# NCU00227 (Sidoreflexin) in Neurospora crassa

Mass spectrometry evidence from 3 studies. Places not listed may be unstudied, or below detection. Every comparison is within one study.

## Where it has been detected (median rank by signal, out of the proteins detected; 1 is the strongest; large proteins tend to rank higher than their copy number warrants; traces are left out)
* cultured cells [#920 of 3200 (2 studies, 850 to 990)]
* conidia [#1400 of 3600 (1 study)]
* mycelium [#2400 of 3600 (1 study)]